## Rho GDP dissociation inhibitor beta (ARHGDIB), Macaca mulatta

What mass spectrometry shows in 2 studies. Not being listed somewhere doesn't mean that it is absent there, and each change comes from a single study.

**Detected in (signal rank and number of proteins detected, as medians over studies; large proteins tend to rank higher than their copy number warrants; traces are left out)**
spleen  #26 of 6400 (1 study)
thymus  #60 of 6800 (1 study)
lung  #260 of 6200 (1 study)
duodenum  #310 of 5900 (1 study)
ileocecum  #330 of 5300 (1 study)
thyroid gland  #580 of 5000 (1 study)
fallopian tube  #660 of 6400 (1 study)
cecum  #680 of 6500 (1 study)
uterus  #590 of 4800 (1 study)
liver  #620 of 4900 (1 study)
stomach  #800 of 6600 (1 study)
facial skin  #600 of 3400 (1 study)
ovary  #780 of 4400 (1 study)
femoral artery  #720 of 3500 (1 study)
femoral vein  #770 of 3300 (1 study)
heart  #780 of 3300 (1 study)
pituitary gland  #1200 of 7200 (1 study)
adrenal gland  #1200 of 7100 (1 study)
skin of back  #1100 of 5300 (1 study)
kidney  #1600 of 5900 (1 study)
carotid artery  #1500 of 4500 (1 study)
hypothalamus  #2100 of 6100 (1 study)
aortic arch  #2000 of 4800 (1 study)
frontal pole  #2300 of 6000 (1 study)
hippocampus  #2400 of 5800 (1 study)
pancreas  #2400 of 5300 (1 study)
superior temporal gyrus  #2600 of 6000 (1 study)
supramarginal gyrus  #2700 of 6200 (1 study)

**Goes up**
gestation day 135 vs day 85 [albumin-depleted amniotic fluid from pregnant rhesus macaques]: 1.8x (n=7)
elderly (23-27 years) vs juvenile (3 years) [ovary of female rhesus macaques]: 2.3x (n=4)